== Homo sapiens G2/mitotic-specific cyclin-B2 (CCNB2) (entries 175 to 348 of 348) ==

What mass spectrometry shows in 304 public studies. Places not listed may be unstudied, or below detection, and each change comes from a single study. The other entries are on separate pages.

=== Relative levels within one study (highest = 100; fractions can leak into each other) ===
* fractions of HEK293T cells: REEP5-positive ER membrane vesicles 100, microsomes 49, whole 38

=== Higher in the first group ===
* NS1 G184R vs NS1 G184 virus (S103/I106 background) [human A549 cells]: 2.3-fold (n=6)
* NS1 G184R vs NS1 G184 virus (F103/M106 background) [human A549 cells]: 2-fold (n=6)
* NS1 G184R vs NS1 G184 virus (dsRNA-binding mutant, F103/M106 background) [human A549 cells]: 2.3-fold (n=6)
* EBV infection (4 days) vs uninfected [primary B cells isolated from human peripheral blood and cultured]: 11-fold (n=3)
* EBV infection (7 days) vs uninfected [primary B cells isolated from human peripheral blood and cultured]: 9.8-fold (n=3)
* EBV infection (14 days) vs uninfected [primary B cells isolated from human peripheral blood and cultured]: 8.6-fold (n=3)
* EBV infection (28 days) vs uninfected [primary B cells isolated from human peripheral blood and cultured]: 7.2-fold (n=3)
* Sendai virus (8 h) vs uninfected [human fibroblast cells]: 1.3-fold (n=2)
* BRG1 knockout after 8 months vs early time point [human HCT116 colorectal cancer cells]: 1.5-fold (n=2)
* CB039 (24 h) vs DMSO [human HCT-116 colon cancer cells]: 1.6-fold (n=4)
* CB093 (24 h) vs DMSO [human HCT-116 colon cancer cells]: 1.6-fold (n=4)
* indisulam (24 h) vs DMSO [human HCT116 cells]: 1.6-fold (n=6)
* MG132 vs untreated, in wild type [mitochondria isolated from human HEK293 cells]: 1.6-fold (n=3)
* MG132 vs DMSO in complete medium [human HEK293T cells]: 2.2-fold (n=4)
* MLN4924 vs DMSO in complete medium [human HEK293T cells]: 2.1-fold (n=4)
* MG132 vs DMSO in cysteine-free medium [human HEK293T cells]: 1.8-fold (n=4)
* MLN4924 vs DMSO in cysteine-free medium [human HEK293T cells]: 2.1-fold (n=4)
* PNPLA3-I148M vs wild-type PNPLA3 [human Hep3B hepatoma cells with endogenous PNPLA3 (HiBiT-tagged)]: 1.6-fold (n=8)
* 6 h (S phase) vs 0 h after release from palbociclib arrest [human hTERT-RPE-1 cells synchronised with palbociclib]: 1.9-fold (n=2)
* 10 h (G2) vs 0 h after release from palbociclib arrest [human hTERT-RPE-1 cells synchronised with palbociclib]: 3-fold (n=2)
* 15 h (M/early G1) vs 0 h after release from palbociclib arrest [human hTERT-RPE-1 cells synchronised with palbociclib]: 3.7-fold (n=2)
* 8 uM Bortezomib (4 h) vs untreated, proliferative cells [human IMR90 lung fibroblasts]: 1.8-fold (n=4)
* 8 uM Bortezomib (4 h) vs untreated, senescent cells [human IMR90 lung fibroblasts]: 1.9-fold (n=4)
* iPSC 201B7 vs parental dermal fibroblasts [human induced pluripotent stem cells 201B7 vs human dermal fibroblasts HDF1388 in culture]: quantified only in iPSC (n=3)
* pitavastatin plus GGPP vs pitavastatin alone, in BRAF-inhibitor resistant cells [human K029A melanoma cells]: 2.4-fold (n=3)
* G2 phase vs G1 phase [human K562 cells separated by centrifugal elutriation]: 1.5-fold (n=3)
* ATP6V1E1 knockdown vs non-targeting control [lysosomes isolated by Lyso-IP from human K562 CRISPRi cells (total lysosomal extract)]: 1.7-fold (n=3)
* imatinib-resistant ImR vs parental K562, both drug-free [human K562 chronic myeloid leukemia cells and their imatinib-resistant derivative ImR]: 1.4-fold (n=4)
* squamous cell carcinoma vs adenocarcinoma [early-stage non-small cell lung cancer tumours]: 1.4-fold (n=32)
* large cell carcinoma vs adenocarcinoma [early-stage non-small cell lung cancer tumours]: 1.4-fold (n=22)
* large cell neuroendocrine carcinoma vs adenocarcinoma [early-stage non-small cell lung cancer tumours]: 2-fold (n=10)
* cisplatin-resistant vs cisplatin-sensitive [human MDA-MB-231 triple-negative breast cancer cells]: 3.8-fold (n=3)
* CX-5461 (18 h) vs untreated [human MDA-MB-231 breast cancer cells]: 1.6-fold (n=5)
* talazoparib (50 nM, 48 h) vs DMSO [human MEL202 uveal melanoma cells with SF3B1 R625G mutation]: 1.7-fold (n=3)
* talazoparib (50 nM, 48 h) vs DMSO [human MEL202 R625G-DEG (SF3B1 revertant, degron knock-in) uveal melanoma cells]: 1.4-fold (n=2)
* wheldone (1 µM, 24 h) vs DMSO [human OVCAR3 ovarian cancer cells]: 1.6-fold (n=3)
* JNJ-64619178 plus indisulam (96 h) vs DMSO [human PSN1 pancreatic cancer cells]: 2.1-fold (n=8)
* KSFM vs MEM culture medium in RWPE-1 cells [human RWPE-1 benign prostate epithelial cells]: 1.6-fold (n=3)
* VZV infection (30 h) vs uninfected [human SK-N-BE2 neuroblastoma cells]: 1.9-fold (n=4)
* 500 nM decitabine vs untreated [human SKOV3-IP1 ovarian cancer cells]: 3.3-fold (n=3)
* 10 µM ALGERNON (72 h) vs untreated [human U251 glioblastoma cells]: 2.7-fold (n=3)

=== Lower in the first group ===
* 6 Gy irradiation (48 h) vs untreated, in PBRM1 knockout cells [human 1BR3-hTERT immortalized fibroblasts]: 3.6-fold (n=2)
* BRAF-inhibitor-resistant A375R vs parental A375, both DMSO-treated [BRAF-inhibitor-resistant human A375R melanoma cells selected with PLX4032 vs human A375 melanoma cells]: quantified only in A375 DMSO (n=4)
* gefitinib (48 h) vs untreated, both with control siRNA [human A431 epidermoid carcinoma cells]: 1.4-fold (n=3)
* PR8 wild-type influenza A virus infection vs mock [human A549 cells]: 3.8-fold (n=6)
* PR8 virus with NS1 F103/M106 infection vs mock [human A549 cells]: 3.1-fold (n=6)
* bleomycin (60 ug/mL, 72 h) vs DMSO control [human A549 lung adenocarcinoma cells]: quantified only in DMSO control (n=5)
* influenza A virus infection (18 h) vs mock [human A549 cells]: 1.9-fold (n=3)
* doxycycline-induced EWSR1-FLI1 knockdown vs untreated [human A673 Ewing sarcoma cells with doxycycline-inducible EWSR1-FLI1 shRNA]: 2.6-fold (n=3)
* 20 µM E2 vs untreated [human BT474 breast cancer cells]: 7.5-fold (n=4)
* cortical organoids (IDMA medium) vs undifferentiated iPSCs [10-week cortical organoids differentiated from human induced pluripotent stem cells vs human induced pluripotent stem cells (UCLiOO017-A-1 line)]: quantified only in iPSC (n=3)
* Torin vs DMSO [cultured human cells (FamC set)]: 1.4-fold (n=4)
* Torin vs DMSO [cultured human cells (FamB set)]: 1.4-fold (n=4)
* 14 days of differentiation (PBS) vs undifferentiated [human neural stem cells differentiated in culture for 14 days vs human neural stem cells in culture]: 3.3-fold (n=3)
* GC7 vs untreated [human DU145 prostate cancer cells]: 1.7-fold (n=3)
* embryoid bodies vs iPSCs [embryoid bodies differentiated from human hi12 iPSCs vs human hi12 induced pluripotent stem cells]: 1.6-fold (n=3)
* embryoid body differentiation vs undifferentiated stem cells [embryoid bodies differentiated from human H9 embryonic stem cells vs human H9 embryonic stem cells]: 1.6-fold (n=3)
* embryoid body differentiation vs undifferentiated stem cells [embryoid bodies differentiated from human HS980 embryonic stem cells vs human HS980 embryonic stem cells]: 1.5-fold (n=3)
* orthochromatic stage vs polychromatophilic stage [FACS-sorted erythroid cells from in vitro differentiation of human CD34+ hematopoietic stem and progenitor cells]: 4.4-fold (n=4)
* doxycycline-induced EWSR1-ERG knockdown vs untreated [human EW-3 Ewing sarcoma cells with doxycycline-inducible EWSR1-ERG shRNA]: 2.1-fold (n=3)
* 5 µM FRB56 vs untreated [patient-derived GNS166 glioma stem cells cultured as adherent neural stem cell cultures]: quantified only in Control (n=4)
* YRDC knockdown vs control knockdown, both in high threonine medium [human GSC456 glioblastoma stem cells]: 1.9-fold (n=4)
* gefitinib-resistant HCC827/GR vs parental HCC827 [human HCC827 lung adenocarcinoma cells]: quantified only in HCC827 parental (n=3)
* auxin-induced UPF1 depletion (12 h) vs DMSO [human HCT116 cells with auxin-inducible degron-tagged UPF1]: 1.6-fold (n=3)
* auxin-induced UPF1 depletion (15 h) vs DMSO [human HCT116 cells with auxin-inducible degron-tagged UPF1]: 1.8-fold (n=5)
* auxin-induced UPF1 depletion (18 h) vs DMSO [human HCT116 cells with auxin-inducible degron-tagged UPF1]: 1.9-fold (n=5)
* auxin-induced UPF1 depletion (24 h) vs DMSO [human HCT116 cells with auxin-inducible degron-tagged UPF1]: 2.1-fold (n=4)
* BI03058451 (1 µM, 24 h) vs DMSO [human HEK293 cells]: 2.6-fold (n=3)
* cycloheximide (100 µg/ml, 24 h) vs DMSO [human HEK293 cells]: 2.4-fold (n=3)
* CC-885 (1 µM, 24 h) vs DMSO [human HEK293 cells]: 2.6-fold (n=3)
* diclofenac vs DMSO vehicle [human HepG2 hepatoma cells]: 1.7-fold (n=3)
* PHD2 and GSTP1 double knockout vs control [human HT29 colorectal cancer cells]: 2.5-fold (n=3)
* replicative senescent vs proliferative [NP-40-insoluble fraction of human IMR90 lung fibroblasts]: 2.1-fold (n=4)
* replicative senescent vs proliferative, both ATP-supplemented [NP-40-insoluble fraction of human IMR90 lung fibroblasts]: 2.1-fold (n=4)
* replicative senescent vs proliferative [NP-40-soluble fraction of human IMR90 lung fibroblasts]: quantified only in Proliferative (n=4)
* replicative senescent vs proliferative [total lysate of human IMR90 lung fibroblasts]: 2.5-fold (n=4)
* Inflachromene (5 days) vs untreated [proliferative early-passage human IMR90 lung fibroblasts]: quantified only in untreated (n=3)
* DMAG-17 (3 days) vs untreated [proliferative early-passage human IMR90 lung fibroblasts]: 3.5-fold (n=3)
* serum starvation (0.01% FBS, 1 day) vs complete medium [proliferative early-passage human IMR90 lung fibroblasts]: 5.5-fold (n=3)
* hydrogen peroxide (2 h, lysed 24 h later) vs untreated [proliferative early-passage human IMR90 lung fibroblasts]: 2.5-fold (n=3)
* replicative senescence vs proliferative cells [human IMR90 lung fibroblasts]: 1.9-fold (n=4)
* induced hepatocytes vs iPSCs, both control [induced hepatocytes differentiated from human iPSCs in culture vs human induced pluripotent stem cells]: quantified only in iPSC control (n=5)
* Ngn2-induced neurons (18 days) vs hiPSCs [human hiPSC-derived Ngn2-induced neurons vs human hiPSCs]: 8.6-fold (n=2)
* day 2 vs day 0 of neuronal differentiation [H9 human embryonic stem cells differentiating into induced neurons by NGN2 induction]: 1.6-fold (n=2)
* day 4 vs day 0 of neuronal differentiation [H9 human embryonic stem cells differentiating into induced neurons by NGN2 induction]: 2.8-fold (n=2)
* day 6 vs day 0 of neuronal differentiation [H9 human embryonic stem cells differentiating into induced neurons by NGN2 induction]: 2.6-fold (n=2)
* day 8 vs day 0 of neuronal differentiation [H9 human embryonic stem cells differentiating into induced neurons by NGN2 induction]: 3.1-fold (n=2); this study has 2 more such comparisons
* day 7 of neuronal induction vs undifferentiated iPSCs [human iPSC-derived cells carrying doxycycline-inducible NGN2, cultured feeder-free]: quantified only in iPSC (n=3)
* day 14 of neuronal induction vs undifferentiated iPSCs [human iPSC-derived cells carrying doxycycline-inducible NGN2, cultured feeder-free]: quantified only in iPSC (n=3)
* iPSC-derived endothelial cells (day 21) vs undifferentiated iPSCs [human iPSC-derived endothelial cells vs human induced pluripotent stem cells]: quantified only in iPSC (n=3)
* day 17 of differentiation vs day 0 [human induced pluripotent stem cells differentiated into keratinocytes in culture]: 3.5-fold (n=5)
* day 3 of neuronal differentiation vs undifferentiated iPSCs [human KOLF2.1J iPSCs differentiated into neurons in culture]: 3.1-fold (n=5)
* day 7 of neuronal differentiation vs undifferentiated iPSCs [human KOLF2.1J iPSCs differentiated into neurons in culture]: quantified only in day 0 (n=5)
* day 14 of neuronal differentiation vs undifferentiated iPSCs [human KOLF2.1J iPSCs differentiated into neurons in culture]: 3-fold (n=5)
* day 28 of neuronal differentiation vs undifferentiated iPSCs [human KOLF2.1J iPSCs differentiated into neurons in culture]: quantified only in day 0 (n=5)
* day 3 vs day 0 of doxycycline-induced NGN3 differentiation [human NGN3-inducible iPSC-derived neurons (NGN3m line) differentiated in culture]: 2.2-fold (n=3)
* day 5 vs day 0 of doxycycline-induced NGN3 differentiation [human NGN3-inducible iPSC-derived neurons (NGN3m line) differentiated in culture]: quantified only in Day 0 (n=3)
* day 5 vs day 3 of doxycycline-induced NGN3 differentiation [human NGN3-inducible iPSC-derived neurons (NGN3m line) differentiated in culture]: quantified only in Day 3 (n=3)
* day 4 of differentiation vs day 0 iPSCs [human Ff-I01 iPSCs differentiated into hepatocyte-like cells in 2D culture]: 3.9-fold (n=2)
* day 7 of differentiation vs day 0 iPSCs [human Ff-I01 iPSCs differentiated into hepatocyte-like cells in 2D culture]: 3.6-fold (n=3)
* day 9 of differentiation vs day 0 iPSCs [human Ff-I01 iPSCs differentiated into hepatocyte-like cells in 2D culture]: 2.8-fold (n=3)
* day 11 of differentiation vs day 0 iPSCs [human Ff-I01 iPSCs differentiated into hepatocyte-like cells in 2D culture]: 5.9-fold (n=3); this study has 2 more such comparisons
* CTL019 CAR-T cells (3 days) vs no CAR-T cells, non-targeting control [human JeKo-1 mantle cell lymphoma cells with CRISPR activation]: 2-fold (n=3)
* pitavastatin (24 h) vs DMSO, in BRAF-inhibitor resistant cells [human K029A melanoma cells]: 2.1-fold (n=3)
* chronic BRAF-inhibitor resistant vs parental, both DMSO-treated [human K029A melanoma cells]: 1.4-fold (n=3)
* pitavastatin (24 h) vs DMSO, in LacZ-expressing cells [chronically BRAF-inhibitor adapted human K029A melanoma cells]: 1.4-fold (n=3)
* 10 nM R1881 vs ethanol vehicle [human LNCaP cells grown in charcoal-stripped serum medium]: quantified only in vehicle (n=3)
* compound T (48 h) vs DMSO [human LNCaP cells]: 2.9-fold (n=3)
* day 15 of differentiation vs day 0, wild type [human LUHMES cells differentiated towards neurons in culture]: quantified only in WT day 0 (n=3)
* tamoxifen-resistant (TAMR) cells with 4-hydroxytamoxifen vs parental cells in normal medium [human MCF7 breast cancer cells]: 1.6-fold (n=3)
* CD44 siRNA knockdown vs control [human MDA-MB-231 breast cancer cells]: 1.5-fold (n=3)
* palbociclib (7 days) vs DMSO, in serum-containing medium [human MDA-MB-231 breast cancer cells]: 2.9-fold (n=2)
* palbociclib (7 days) vs DMSO, serum-free medium for the last 24 h [human MDA-MB-231 breast cancer cells]: 2.7-fold (n=3)
* doxycycline-induced CTTN knockdown vs uninduced [Mel-167 circulating melanoma tumor cell line with doxycycline-inducible CTTN shRNA]: 4.8-fold (n=3)
* palbociclib (24 h) vs DMSO [human MM.1S multiple myeloma cells]: 2.7-fold (n=2)
* YKL-06-102 (24 h) vs DMSO [human MM.1S multiple myeloma cells]: 2.2-fold (n=2)
* E14 (1 µM, 18 h) vs DMSO [human MM.1S multiple myeloma cells]: 2.9-fold (n=4)
* 100 nM crenolanib vs DMSO control [human MOLM-14 acute myeloid leukemia cells]: 1.6-fold (n=3)
* ALKAL2 with lorlatinib vs ALKAL2 alone, 24 h [human NB1 neuroblastoma cells]: 1.9-fold (n=2)
* IFN-γ (24 h) vs no IFN-γ, both with negative control siRNA [human NCI-H1944 lung adenocarcinoma cells]: 1.3-fold (n=3)
* IFN-γ (24 h) vs no IFN-γ, both with PTP4A1 siRNA [human NCI-H1944 lung adenocarcinoma cells]: 1.5-fold (n=3)
* IFN-γ (48 h) vs no IFN-γ, both with PTP4A1 siRNA [human NCI-H1944 lung adenocarcinoma cells]: 1.5-fold (n=3)
* DOT1L inhibitor plus EZH2 inhibitor vs DMSO [human OCI-Ly18 diffuse large B cell lymphoma cells]: 1.7-fold (n=4)
* doxycycline-induced CDS2 knockout vs DMSO vehicle [human OMM2.5 uveal melanoma cells expressing Cas9 with a doxycycline-inducible CDS2 sgRNA]: 4.7-fold (n=3)
* RMC-7977 (24 h) vs DMSO [human PANC-1 pancreatic cancer cells]: 2.2-fold (n=3)
* RMC-7977 (168 h) vs DMSO [human PANC-1 pancreatic cancer cells]: 2.3-fold (n=3)
* compound T (48 h) vs DMSO [human PC3 cells]: 3.7-fold (n=3)
* doxycycline-induced EWSR1-FLI1 knockdown vs untreated [human RD-ES Ewing sarcoma cells with doxycycline-inducible EWSR1-FLI1 shRNA]: 2-fold (n=3)
* differentiation for 10 days vs undifferentiated, wild type [human SH-SY5Y neuroblastoma cells]: quantified only in WT undifferentiated (n=3)
* 10-fold excess cysteine vs complete medium (24 h) [human SKBR3 cells]: 3-fold (n=3)
* 8 days vs 0 min of differentiation [human pluripotent stem cells differentiating into cerebral organoids]: 1.4-fold (n=4)
* acidic pH 6.4 vs pH 7.4, both in hypoxia [human SW1222 colorectal cancer cells]: 2-fold (n=3)
* SW620 vs SW480 cells [human SW620 colorectal adenocarcinoma cells vs human SW480 colorectal adenocarcinoma cells]: 1.6-fold (n=3)
* Semliki Forest virus infection vs mock [human THP-1 cells]: 1.8-fold (n=4)
* 40 nM bis-HTE-dd-cGAMP for 18 h vs untreated [human THP-1 monocytic cells]: 1.5-fold (n=4)
* PMA-differentiated M0 macrophages vs undifferentiated THP-1 monocytes [PMA-differentiated human THP-1 macrophages vs human THP-1 cells]: quantified only in THP-1 monocytes (n=3)
* 100 mM ethanol for 48 h vs untreated [human VL-17A cells (HepG2 derivative overexpressing alcohol dehydrogenase and CYP2E1)]: 1.9-fold (n=5)

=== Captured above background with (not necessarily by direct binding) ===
* GST-Spike tail (1237-1273) pull-down vs GST alone [glutathione-Sepharose pull-downs from human 293T cell lysate]: quantified only in Full tail (n=3)
* TurboID-SCAPER pull-down vs untagged cells, both with combretastatin A4 [streptavidin pull-downs of biotinylated proteins from human Flp-In T-REx HEK293 cells]: 7-fold (n=2)
* PSMC2-BirA* pull-down vs BirA* alone [streptavidin pull-downs from human HEK293T (Flp-In T-REx 293) cells with tetracycline-induced expression of the biotin ligase BirA*, grown with biotin]: 4.9-fold (n=4)
* BioID-Myc-EYA4 pull-down vs BioID-Myc alone [streptavidin pull-downs of biotinylated proteins from human HEK293T cells expressing BioID-Myc constructs]: 4.9-fold (n=4)
* TurboID-TMEM120A vs TurboID-NES [streptavidin pull-downs from ER membrane fractions of human HEK293T cells treated with oleic acid]: 4.5-fold (n=3)
* EV RNA-tagged pull-down vs control, 5 h co-incubation [RNA-binding protein pull-downs from human Jurkat T cells co-incubated with EVs from RBE cells]: quantified only in EV RNA 5 h (n=3)
* Flag-UBL3 pull-down vs Flag empty vector [anti-FLAG pull-downs from human MDA-MB-231 cells]: quantified only in Flag-UBL3 (n=3)

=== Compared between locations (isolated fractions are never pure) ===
* fibroblasts vs iPSCs [Homo sapiens]: 4.1-fold lower (n=3)
* foreskin fibroblasts vs H9 embryonic stem cells [Homo sapiens]: 1.8-fold lower (n=3)
* foreskin fibroblasts vs HS980 embryonic stem cells [Homo sapiens]: 2-fold lower (n=3)
* immortalized HCMEC/D3 cells vs primary HBMVEC [Homo sapiens]: 2.6-fold higher (n=3)
* HepG2 cells vs PH5CH hepatocytes [Homo sapiens]: 9.1-fold lower (n=3)
* HLE cells vs PH5CH hepatocytes [Homo sapiens]: 2.5-fold lower (n=3)
* HT-29 cells vs iPSCs [Homo sapiens]: 1.6-fold lower (n=3)
* nucleus vs cytosol [human neural stem cells]: 1.7-fold higher (n=4)
* RKO cells vs iPSCs [Homo sapiens]: 1.3-fold lower (n=3)

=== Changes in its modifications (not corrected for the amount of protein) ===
* S11 phosphorylation (O95067): USP7 inhibitor (2 h) vs untreated [human retinal pigment epithelial cells]: 1.4-fold higher (n=3)
* S11 phosphorylation (O95067): USP7 inhibitor (4 h) vs untreated [human retinal pigment epithelial cells]: 2.5-fold higher (n=2)
* S11 phosphorylation (O95067): okadaic acid vs untreated [human retinal pigment epithelial cells]: 5.4-fold higher (n=3)
* S274 phosphorylation (O95067): USP7 inhibitor (2 h) vs untreated [human retinal pigment epithelial cells]: 1.8-fold higher (n=3)
* S274 phosphorylation (O95067): USP7 inhibitor (4 h) vs untreated [human retinal pigment epithelial cells]: 2.2-fold higher (n=2)
* S392 phosphorylation (O95067): USP7 inhibitor (2 h) vs untreated [human retinal pigment epithelial cells]: 4-fold higher (n=3)
* S392 phosphorylation (O95067): USP7 inhibitor (4 h) vs untreated [human retinal pigment epithelial cells]: 9.6-fold higher (n=2)
* S398 phosphorylation (O95067): Salmonella infection (30 min) vs uninfected [human HCT116 cells]: 4-fold higher (n=3)
* S398 phosphorylation (O95067): Salmonella infection (2 h) vs uninfected [human HCT116 cells]: 4.8-fold higher (n=3)
* S92 phosphorylation (O95067): 10% serum (10 min) vs untreated [human cardiac myocytes (HCM) in culture]: 3.7-fold lower (n=4)
* S92 phosphorylation (O95067): MRTX1257 (24 h) vs DMSO [human NCI-H358 lung cancer cells]: 1.4-fold lower (n=4)
* S92 phosphorylation (O95067): MRTX1257 (24 h) vs DMSO [human MIA PaCa-2 pancreatic cancer cells]: 1.7-fold lower (n=4)
* S92 phosphorylation (O95067): copanlisib (24 h) vs vehicle control (24 h) [human pancreatic ductal adenocarcinoma cells]: 1.9-fold lower (n=3)
* S92 phosphorylation (O95067): copanlisib plus subasumstat (24 h) vs vehicle control (24 h) [human pancreatic ductal adenocarcinoma cells]: 1.8-fold lower (n=3)
* S92 phosphorylation (O95067): USP7 inhibitor (2 h) vs untreated [human retinal pigment epithelial cells]: 1.4-fold lower (n=3)
* S92 phosphorylation (O95067): okadaic acid vs untreated [human retinal pigment epithelial cells]: 1.4-fold lower (n=3)
* T8 phosphorylation (O95067): 10% serum (10 min) vs untreated [human HaCaT cells]: 3.9-fold higher (n=4)
* T8 phosphorylation (O95067): USP7 inhibitor (2 h) vs untreated [human retinal pigment epithelial cells]: 1.4-fold higher (n=3)
* T8 phosphorylation (O95067): USP7 inhibitor (4 h) vs untreated [human retinal pigment epithelial cells]: 2.4-fold higher (n=2)
* T8 phosphorylation (O95067): okadaic acid vs untreated [human retinal pigment epithelial cells]: 4.7-fold higher (n=3)